## Mus musculus Partner of Y14 and mago (Pym1)

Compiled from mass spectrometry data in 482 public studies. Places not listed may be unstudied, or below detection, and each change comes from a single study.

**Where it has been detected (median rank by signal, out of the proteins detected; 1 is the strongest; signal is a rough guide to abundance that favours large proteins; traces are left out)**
  pluripotent stem cells | rank 550 of 7000 (1 study)
  CGR8 cells | rank 600 of 6000 (1 study)
  naive CD4+ T cells | rank 650 of 3500 (4 studies, 620 to 1200)
  CD8+ T cells | rank 1200 of 6700 (11 studies, middle half 910 to 1300)
  cancer-associated fibroblasts | rank 1100 of 5500 (1 study)
  pancreatic cancer organoids | rank 1000 of 5100 (1 study)
  embryonic stem cells | rank 1100 of 5000 (25 studies, middle half 930 to 1600)
  mast cells | rank 1300 of 6600 (1 study)
  pancreatic cancer cells | rank 1400 of 7100 (1 study)
  renal proximal tubule cells | rank 780 of 2000 (1 study)
  cortical cultures | rank 570 of 1100 (1 study)
  blastocyst | rank 1100 of 4300 (4 studies, 940 to 1200)
  induced regulatory T cells | rank 1100 of 3800 (1 study)
  naive CD8+ T cells | rank 1200 of 4700 (2 studies, 1100 to 1400)
  Neuro-2a cells | rank 1500 of 6900 (3 studies, 1500 to 1900)
  peritoneal exudate cells | rank 1300 of 4700 (1 study)
  bone marrow inflammatory monocytes | rank 1500 of 6700 (1 study)
  Hoxb8-derived macrophages | rank 1300 of 5100 (2 studies, 1100 to 1500)
  neural stem cells | rank 1200 of 4000 (3 studies, 1000 to 2700)
  γδT17 cells | rank 1500 of 6100 (1 study)
  glomerulus | rank 1500 of 6300 (3 studies, 970 to 4100)
  preMegE bone marrow progenitors | rank 1200 of 4200 (1 study)
  C2C12 myoblasts | rank 780 of 1700 (1 study)
  MEF cells | rank 1400 of 5100 (1 study)
  preCFU-E bone marrow progenitors | rank 1300 of 4400 (1 study)
  activated CD4+ T cells | rank 1300 of 4600 (2 studies, 1300 to 1400)
  peritoneal macrophages | rank 1700 of 6800 (1 study)
  gastruloids | rank 1400 of 5000 (1 study)
  activated splenocytes | rank 1400 of 5000 (1 study)
  cultured microglia | rank 1700 of 7000 (1 study)
  splenic CD4+ T cells | rank 830 of 1700 (1 study)
  E0771 cells | rank 1600 of 6000 (1 study)
  T cells | rank 1500 of 5100 (4 studies, 940 to 2300)
  primary hepatocytes | rank 1500 of 4900 (2 studies, 880 to 2100)
  gonadal adipose tissue | rank 1700 of 6400 (1 study)
  BV-2 cells | rank 1700 of 6200 (3 studies, 1600 to 2600)
  olfactory bulb | rank 1500 of 5200 (2 studies, 1400 to 1700)
  CD4+ T cells | rank 1700 of 6600 (8 studies, middle half 830 to 2300)
  Renca cells | rank 640 of 920 (1 study)
  peritoneal mast cells | rank 1500 of 4700 (1 study)
  spleen B cells | rank 1600 of 5900 (2 studies, 1600 to 1700)
  activated B cells | rank 1900 of 7800 (2 studies, 1500 to 2300)
  embryonic cerebral cortex | rank 1700 of 6200 (2 studies, 1600 to 1800)
  blood progenitor cells | rank 2000 of 8300 (1 study)
  podocytes | rank 1900 of 7400 (1 study)
  bone marrow pro/pre-B cells | rank 1400 of 4200 (1 study)
  BMA3.1A7 cells | rank 1700 of 5500 (1 study)
  cytotoxic T cells | rank 1800 of 6600 (5 studies, 1100 to 1900)
  Pfa1 cells | rank 1400 of 4100 (1 study)
  femur | rank 1800 of 6200 (1 study)
  B cells | rank 1600 of 4700 (2 studies, 1300 to 1800)
  pre-B cells | rank 1300 of 3100 (1 study)
  epididymal white adipose tissue | rank 1800 of 6200 (3 studies, 1700 to 4000)
  thymus | rank 2100 of 7800 (3 studies, 1900 to 2700)
  bone marrow monocytes | rank 1500 of 4100 (1 study)
  intestine | rank 2100 of 7600 (3 studies, 1600 to 2100)
  spleen | rank 1900 of 6600 (11 studies, middle half 1700 to 2200)
  Paneth cells (Mus musculus with Salmonella enterica) | rank 1600 of 4600 (1 study)
  cardiac endothelial cells | rank 1100 of 2100 (1 study)
  forebrain excitatory neurons | rank 1600 of 4700 (1 study)
  NIH-3T3 cells | rank 1700 of 5300 (6 studies, 1200 to 2700)
  hematopoietic progenitor cells | rank 2000 of 6600 (1 study)
  mIMCD-3 cells | rank 1700 of 5100 (2 studies, 1200 to 2300)
  neuroblastoma tumor | rank 2200 of 8200 (2 studies, 1500 to 2900)
  RIL-175 cells | rank 1100 of 1900 (1 study)
  neocortex | rank 1800 of 5100 (1 study)
  Th2 cells | rank 2100 of 7200 (2 studies, 1100 to 3100)
  leukemia stem cells | rank 1900 of 6100 (2 studies, 1700 to 2200)
  reticulocytes | rank 1100 of 1900 (1 study)
  Paneth cells | rank 1700 of 4600 (1 study)
  morula | rank 1600 of 4300 (2 studies, 1500 to 1800)
  small cell lung cancer cells | rank 1900 of 5700 (1 study)
  immortalized bone marrow-derived macrophages | rank 1700 of 4400 (5 studies, 980 to 2800)
  AML12 cells | rank 1600 of 4100 (3 studies, 1600 to 2200)
  paw skin | rank 2100 of 6900 (2 studies, 2100 to 2200)
  kidney tubules | rank 2000 of 6100 (2 studies, 1900 to 2100)
  marginal zone B cells | rank 1800 of 4900 (1 study)
  splenic marginal zone B cells | rank 1800 of 4900 (1 study)
  anterior presomitic mesoderm | rank 2200 of 7500 (1 study)
  visceral adipose tissue | rank 2100 of 6300 (2 studies, 1500 to 2700)
  mammary tumor cells | rank 1400 of 2800 (2 studies, 1200 to 1600)
  macrophages | rank 1900 of 5500 (2 studies, 1200 to 2700)
  bone marrow-derived macrophages | rank 2100 of 6200 (7 studies, 1700 to 3900)
  alveolar type 2 cells | rank 1600 of 3700 (1 study)
  somites | rank 2400 of 7500 (1 study)
  head | rank 2100 of 5800 (1 study)
  liver | rank 2000 of 5100 (68 studies, middle half 1700 to 2500)
  soleus muscle | rank 2000 of 4800 (5 studies, 1100 to 3500)
  round spermatids | rank 2200 of 6100 (2 studies, 2100 to 2400)
  Hoxb8-FL cells | rank 1400 of 2600 (1 study)
  tenocytes | rank 2200 of 6200 (1 study)
  pancreatic epithelial cells | rank 2100 of 5400 (1 study)
  late 2-cell embryo | rank 2100 of 5200 (2 studies, 1700 to 2400)
  posterior presomitic mesoderm | rank 2500 of 7400 (1 study)
  muscle stem cells | rank 2200 of 5900 (2 studies, 1800 to 2600)
  cerebellum | rank 2300 of 6300 (6 studies, 1900 to 4100)
  CLU177 cells | rank 1900 of 4100 (1 study)
  skin fibroblasts | rank 2100 of 5400 (1 study)
  pancreas | rank 2500 of 7400 (2 studies, 2000 to 3000)
  gastrocnemius muscle | rank 2000 of 4700 (2 studies, 1900 to 2100)
  embryonic fibroblasts | rank 2300 of 5900 (22 studies, middle half 1800 to 2800)
  lymph node T cells | rank 2500 of 7000 (1 study)
  natural killer cells | rank 2000 of 4600 (2 studies, 1800 to 2200)
  large intestine | rank 2500 of 7300 (1 study)
  splenic red pulp macrophages | rank 2400 of 6400 (1 study)
  dorsal root ganglion | rank 2800 of 8800 (2 studies)
  kidney abscess (Mus musculus with Staphylococcus aureus) | rank 1400 of 2100 (1 study)
  spermatocytes | rank 2500 of 7000 (1 study)
  lung neutrophils | rank 1900 of 4200 (1 study)
  pelvis | rank 2400 of 6100 (1 study)
  subcutaneous white adipose tissue | rank 2400 of 6100 (3 studies, 2100 to 2900)
  bone marrow | rank 2600 of 7600 (2 studies, 2400 to 2900)
  Hepa 1-6 cells | rank 2700 of 7800 (1 study)
  fibroblasts | rank 2500 of 6400 (2 studies, 2200 to 2700)
  subcutaneous adipose tissue | rank 2500 of 6200 (2 studies, 2200 to 2800)
  neural retina | rank 2500 of 6200 (2 studies)
  forearm bone | rank 2500 of 6400 (1 study)
  embryo | rank 2300 of 5400 (2 studies, 2000 to 2700)
  aorta | rank 2200 of 4800 (1 study)
  kidney | rank 2600 of 6700 (10 studies, middle half 2200 to 3200)
  hypothalamus | rank 2600 of 6700 (4 studies, 1600 to 3000)
  hippocampal neurons | rank 2900 of 8000 (1 study)
  pancreatic islets | rank 3000 of 8400 (3 studies, 2400 to 3800)
  MutuDC cells | rank 2700 of 6400 (1 study)
  small intestine | rank 2400 of 5200 (1 study)
  intestinal organoids | rank 2300 of 4600 (3 studies, 1600 to 2600)
  MPC3 cells | rank 1700 of 2500 (1 study)
  cecum | rank 2200 of 4200 (1 study)
  intestinal epithelial cells | rank 2900 of 7300 (1 study)
  spinal cord stem cell cultures | rank 2400 of 4900 (1 study)
  Y1 cells | rank 2000 of 3400 (1 study)
  KPK cells | rank 2000 of 3700 (1 study)
  NCU10K cells | rank 2000 of 3600 (1 study)
  retina | rank 2300 of 4600 (6 studies, 1400 to 3400)
  skeletal muscle | rank 2100 of 3800 (5 studies, 1600 to 3100)
  primary myoblasts | rank 2500 of 5000 (2 studies, 2300 to 2600)
  heart | rank 2400 of 4900 (10 studies, middle half 2200 to 3000)
  hepatoma cells | rank 3200 of 8600 (1 study)
  Pfa1 embryonic fibroblasts | rank 1800 of 2800 (1 study)
  Th17 cells | rank 2400 of 4600 (2 studies, 1700 to 3100)
  cultured hippocampal neurons | rank 2300 of 4400 (1 study)
  brown adipose tissue | rank 2800 of 6000 (4 studies, 2500 to 3200)
  MIN6 cells | rank 3200 of 8300 (1 study)
  J774A.1 cells | rank 2700 of 5900 (1 study)
  testis | rank 2900 of 6600 (6 studies, 2000 to 4300)
  bEnd.3 cells | rank 2600 of 5300 (2 studies, 2100 to 3100)
  late 1-cell embryo | rank 2600 of 5200 (2 studies, 2100 to 3000)
  granulosa cells | rank 2100 of 3200 (1 study)
  glomeruli | rank 3600 of 9700 (1 study)
  hepatocytes | rank 2700 of 5300 (4 studies, 240 to 3900)
  AML cells | rank 2800 of 5600 (1 study)
  stomach | rank 3300 of 7700 (2 studies, 2900 to 3600)
  prefrontal cortex | rank 2600 of 5100 (3 studies, 2600 to 3500)
  spermatogonia | rank 2900 of 5900 (2 studies, 2800 to 2900)
  blood basophils | rank 2300 of 3700 (1 study)
  RAW264.7 cells | rank 2700 of 5300 (3 studies, 2200 to 2900)
  osteoclasts | rank 2200 of 3400 (1 study)
  gonadal white adipocytes | rank 3300 of 7600 (1 study)
  bone marrow neutrophils | rank 2300 of 3800 (2 studies, 2200 to 2500)
  immortalized macrophages | rank 2200 of 3400 (2 studies, 1100 to 3300)
  spinal cord | rank 2800 of 5300 (2 studies, 1900 to 3600)
  circle of Willis | rank 2400 of 4000 (1 study)
  right atrium | rank 2800 of 5500 (2 studies, 2000 to 3700)
  sciatic nerve | rank 3200 of 6700 (4 studies, 3100 to 3800)
  cardiac outflow tract | rank 3100 of 6200 (1 study)
  colon | rank 3000 of 6100 (6 studies, 1300 to 4300)
  back skin | rank 2300 of 3600 (1 study)
  lung | rank 3100 of 6300 (14 studies, middle half 2600 to 3600)
  GT1-7 cells | rank 2400 of 3700 (1 study)
  cortico-hippocampal neurons | rank 2500 of 4000 (1 study)
  intestinal crypts | rank 2500 of 4100 (1 study)
  lung tumor | rank 2800 of 5000 (2 studies, 1800 to 3800)
  fetal liver HSPCs | rank 2400 of 3800 (1 study)
  KP-1 cells | rank 2400 of 3600 (1 study)
  muscle | rank 2300 of 3500 (1 study)
  spleen T cells | rank 2300 of 3300 (1 study)
  Ba/F3 cells | rank 2800 of 4900 (3 studies, 1900 to 2900)
  striatum | rank 3200 of 6500 (5 studies, 1900 to 5400)
  left atrium | rank 2900 of 5300 (2 studies, 2200 to 3700)
  cortical neurons | rank 3100 of 6000 (3 studies, 1200 to 3800)
  spinal cord macrophages | rank 3700 of 8400 (1 study)
  brain endothelial cells | rank 2500 of 3700 (2 studies, 2000 to 3000)
  Hoxb8 progenitor cells | rank 2800 of 4800 (1 study)
  hippocampus | rank 3200 of 6000 (15 studies, middle half 2900 to 3400)
  brain | rank 3400 of 6600 (17 studies, middle half 2600 to 3600)
  kidney glomerulus | rank 3900 of 8800 (1 study)
  Hoxb8-derived neutrophils | rank 2600 of 3900 (1 study)
  IMG microglial cells | rank 3700 of 7700 (2 studies, 3100 to 4200)
  MII oocytes | rank 3100 of 5200 (2 studies, 3000 to 3200)
  microglia | rank 3400 of 6300 (7 studies, 2200 to 4700)
  spinal cord neural stem cells | rank 3200 of 5400 (1 study)
  C2C12 cells | rank 3400 of 6100 (2 studies, 1800 to 5000)
  cerebral cortex | rank 3600 of 6700 (8 studies, middle half 3100 to 4100)
  right ventricle | rank 3100 of 4900 (2 studies, 3000 to 3200)
  mini-oocytes | rank 3500 of 6000 (1 study)
  preosteoclasts | rank 3400 of 5600 (1 study)
  corpus callosum | rank 3000 of 4500 (1 study)
  colon epithelium (Mus musculus with Citrobacter rodentium) | rank 3600 of 6300 (1 study)
  diaphragm | rank 3500 of 6100 (1 study)
  adipose tissue | rank 3700 of 6500 (1 study)
  calvarial osteoblasts | rank 3200 of 4800 (1 study)
  heart left ventricle | rank 3300 of 5100 (1 study)
  colon (Mus musculus with Citrobacter rodentium) | rank 3200 of 4700 (1 study)
  left ventricle | rank 3300 of 5100 (2 studies, 3200 to 3500)
  blood myeloid cells | rank 3600 of 6000 (1 study)
  LLC cells | rank 3500 of 5500 (1 study)
  B16 cells | rank 3600 of 5600 (1 study)
  lung adenocarcinoma cells | rank 3600 of 5500 (1 study)
  colon epithelial cells | rank 4000 of 6800 (3 studies, 2300 to 4700)
  lung fibroblasts | rank 4100 of 7100 (1 study)
  B16-F10 cells | rank 4300 of 7400 (1 study)
  distal colon | rank 3900 of 6000 (1 study)
  proximal colon | rank 3900 of 5900 (1 study)
  ileum | rank 4000 of 6100 (1 study)
  thalamus | rank 4900 of 8800 (1 study)
  ovary | rank 4700 of 7900 (1 study)
  embryo head | rank 4600 of 7400 (1 study)
  ML-1 cells | rank 4700 of 7000 (1 study)
  forebrain | rank 4900 of 7600 (1 study)
  primary neurons | rank 5900 of 9200 (1 study)

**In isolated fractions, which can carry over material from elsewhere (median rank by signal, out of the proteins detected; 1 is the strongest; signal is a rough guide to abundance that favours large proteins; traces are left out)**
  iKras PDAC cells, OOPS organic phase | rank 210 of 2600 (1 study)
  cortical neurons, membranes | rank 430 of 2100 (1 study)
  liver, post-nuclear supernatant | rank 750 of 3800 (1 study)
  embryonic stem cells, nucleus | rank 1100 of 6700 (1 study)
  mesothelial cells, cytosol | rank 880 of 4200 (1 study)
  embryonic stem cells, chromatin | rank 1300 of 7900 (1 study)
  hepatic stellate cells, cytosol | rank 800 of 3100 (1 study)
  frontal cortex, synaptosomes | rank 800 of 3000 (1 study)
  embryonic stem cells, cytosol | rank 890 of 3300 (1 study)
  stem cells, chromatin | rank 1000 of 4300 (1 study)
  bone marrow, cytoplasm | rank 1400 of 7300 (1 study)
  bone marrow neutrophils, neutrophil extracellular traps | rank 1200 of 4600 (1 study)

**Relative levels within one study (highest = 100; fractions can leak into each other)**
  blastocyst 100, morula 55, 8-cell embryo 48, 4-cell embryo 37, down to MII oocytes 22
  liver 100, kidney 60, brain 55
  liver 100, gonadal adipose tissue 77, skeletal muscle 76, kidney 59, down to spleen 25
  paw skin 100, dorsal root ganglion 76, dorsal spinal cord 49, sciatic nerve 43
  fractions of neural stem cells: cytosol 100, whole 48, nucleus 13

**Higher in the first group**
  blastocyst vs full-grown oocyte [blastocysts from C57BL/6J female x PWK/PhJ male mice, cultured in vitro from 8-cell embryos vs full-grown oocytes of C57BL/6J female mice]: quantified only in Blastocyst (n=2)
  CHIR99021 only (PD0325901 withdrawn) for 1 day vs 2iL [mouse E14Tg2a embryonic stem cells]: 1.5x (n=3)
  wild-type Citrobacter rodentium infection vs uninfected [intestinal epithelial cells isolated from the colon of mice]: 1.9x (n=2)
  chronic hypoxia vs standard chow diet (normoxia) [right ventricle of adult mice]: 3.7x (n=4)
  cold (5 °C) vs thermoneutral (30 °C), 3 weeks [subcutaneous white adipose tissue of male C57BL/6J mice]: 1.6x (n=5)

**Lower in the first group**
  anti-CD40 + IL-4 (40 h) vs naive [B cells purified from lymph nodes of adult C57BL/6 mice]: 1.6x (n=3)
  anti-IgM + anti-CD40 (40 h) vs naive [B cells purified from lymph nodes of adult C57BL/6 mice]: 1.6x (n=3)
  4 weeks vs 1 week of age [brain of C57BL/6J mice]: 1.9x (n=9)
  CD3/CD28 activation for 24 h vs non-stimulated, empty vector [primary CD4+ T cells from mice transduced with an empty vector]: 1.9x (n=4)
  CD3/CD28 activation for 48 h vs non-stimulated, empty vector [primary CD4+ T cells from mice transduced with an empty vector]: 2x (n=4)
  CD3/CD28 stimulation for 48 h vs not stimulated, Foxk1 knockout [CD8+ T cells from wild-type mice]: 1.7x (n=4)
  wild-type C. rodentium-attached cells (6 dpi) vs uninfected [EpCAM+ colonic epithelial cells sorted from distal colon of C57BL/6 mice]: 1.3x (n=3)
  CRM12 C. rodentium-attached cells (6 dpi) vs uninfected [EpCAM+ colonic epithelial cells sorted from distal colon of C57BL/6 mice]: 1.7x (n=3)
  NMDA-induced chemical LTD vs untreated [primary cortical neurons cultured from E16.5 C57BL/6 mouse embryos]: 1.8x (n=4)
  CYLD-deficient vs wild-type, day 3 of reprogramming [mouse embryonic fibroblasts and early iPSC colonies during reprogramming with Yamanaka factors]: 2.1x (n=3)
  CYLD-deficient vs wild-type, day 4 of reprogramming [mouse embryonic fibroblasts and early iPSC colonies during reprogramming with Yamanaka factors]: 2.4x (n=3)
  cyclopiazonic acid (36 h) vs untreated [cranial motor neurons induced from mouse embryonic stem cells]: 1.7x (n=2)
  120 h vs 0 h [mouse embryonic stem cell-derived gastruloids]: 1.6x (n=3)
  high-fat diet-induced obesity vs chow-fed control [inguinal white adipose tissue of adult male C57BL/6J mice]: 1.9x (n=5)
  24 h activation with anti-CD3/CD28 vs resting, young mice [naive CD4+ T cells purified from spleens of mice]: 1.6x (n=3)
  postnatal day 15 vs day 10 [oocytes isolated from mouse ovaries]: 1.8x (n=6)
  24 h 2D culture of primary hepatocytes vs whole liver [primary hepatocytes isolated from liver of adult male C57BL/6NTac mice and 2D-cultured vs liver of adult male C57BL/6NTac mice]: 5.7x (n=8)

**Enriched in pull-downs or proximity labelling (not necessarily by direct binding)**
  astrocyte TurboID pull-down vs tdTomato control pull-down, both LPS-injected [streptavidin pull-downs of biotinylated proteins from cortex of adult mice with astrocyte-specific AAV expression]: quantified only in TurboID LPS (n=3)
  FUS pull-down vs control pull-down [affinity pull-downs from cultured mouse cells]: 4.5x (n=4)
  Advillin-Cre TurboID vs Cre-negative control, both given biotin water [streptavidin pull-downs from L3-L5 dorsal root ganglia of adult mice fed biotin water]: 4.6x (n=8)
  BirA*-Roquin-1 pull-down vs BirA* alone [streptavidin pull-downs of BirA*-fusion proximity labeling in mouse embryonic fibroblasts (MEFs)]: 2.4x (n=4)
  anti-RNAPII pull-down vs IgG control, auxin-treated cells (8 h) [immunoprecipitates from mouse DPY30-mAID embryonic stem cells]: 2x (n=3)
  TRIB3-tGFP pull-down vs tGFP alone [TurboGFP-Trap pull-downs from mouse IBA brown pre-adipocyte cells with doxycycline-inducible tGFP constructs]: 2x (n=3)
  wild-type SFPQ pull-down vs empty vector [co-immunoprecipitations from mouse N2A cells expressing HA-tagged human SFPQ variants or empty vector]: 3x (n=4)
  altSFPQ pull-down vs empty vector [co-immunoprecipitations from mouse N2A cells expressing HA-tagged human SFPQ variants or empty vector]: 3.7x (n=4)
  NLS-truncated SFPQ pull-down vs empty vector [co-immunoprecipitations from mouse N2A cells expressing HA-tagged human SFPQ variants or empty vector]: 2.8x (n=4)
  altSFPQ pull-down vs empty vector, both under oxidative stress [co-immunoprecipitations from mouse N2A cells expressing HA-tagged human SFPQ variants or empty vector]: 2.5x (n=4)
  NLS-truncated SFPQ pull-down vs empty vector, both under oxidative stress [co-immunoprecipitations from mouse N2A cells expressing HA-tagged human SFPQ variants or empty vector]: 2x (n=4)
  PP1γ antibody pull-down vs IgG control [anti-PP1γ immunoprecipitation from testis of adult C57BL/6 mice]: quantified only in PP1γ IP (n=3)

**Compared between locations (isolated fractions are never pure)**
  GFP-positive interneurons vs GFP-negative cells, both sham [Mus musculus]: 3x higher (n=6)
  dorsal spinal cord vs dorsal root ganglia [Mus musculus]: 1.5x lower (n=6)
  kidney vs liver, ZT7 [Mus musculus nuclear extract]: 1.8x lower (n=3)
  kidney vs liver, ZT10 [Mus musculus nuclear extract]: 2.6x lower (n=3)
  liver vs brain [Mus musculus]: 1.8x higher (n=2)
  lung vs liver, ZT7 [Mus musculus nuclear extract]: 2.9x lower (n=3)
  nucleus vs whole cell input [mouse neural stem cells]: 3.9x lower (n=4)
  nucleus vs cytosol [mouse neural stem cells]: 8.3x lower (n=4)

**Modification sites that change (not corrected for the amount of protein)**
  S138 phosphorylation (Q8CHP5): BCNU and auranofin (2 h) vs untreated, both stimulated with insulin [3T3-L1 adipocytes differentiated in culture from fibroblasts]: 1.7x lower (n=4)
  S138 phosphorylation (Q8CHP5): insulin (100 nM, 10 min) vs no insulin, in MPQ-treated cells [mouse 3T3-L1 adipocytes differentiated in culture]: quantified only in MPQ insulin (n=4)
  S138 phosphorylation (Q8CHP5): HBSS starvation (1 h) vs fed DMEM, in ULK1-re-expressing cells [ULK1/ULK2 double knockout mouse embryonic fibroblasts]: 2.2x lower (n=5)
  S138 phosphorylation (Q8CHP5): etoposide (0.5 µM, 4 h) vs untreated [mouse embryonic stem cells grown in SILAC medium]: 1.8x lower (n=2)
  S138 phosphorylation (Q8CHP5): 1-NM-PP1 vs DMSO pretreatment, both with 4OHT induction [Erk1-knockout, Erk2-null mouse embryonic stem cells expressing analogue-sensitive Erk2 Q103A and inducible cRAF-ErT2]: 1.5x higher (n=3)
  S138 phosphorylation (Q8CHP5): pilocarpine-induced status epilepticus vs mock treatment, both 4 h after, diazepam given to both [hippocampus of adult male C57BL/6N mice]: 1.9x higher (n=4)
  S138 phosphorylation (Q8CHP5): pilocarpine-induced status epilepticus vs mock treatment, both 24 h after, diazepam given to both [hippocampus of adult male C57BL/6N mice]: 1.7x higher (n=4)
  T133 phosphorylation (Q8CHP5): 4OHT induction of cRAF-ErT2 (2 h) vs non-induced, both with DMSO [Erk1-knockout, Erk2-null mouse embryonic stem cells expressing analogue-sensitive Erk2 Q103A and inducible cRAF-ErT2]: 1.8x higher (n=3)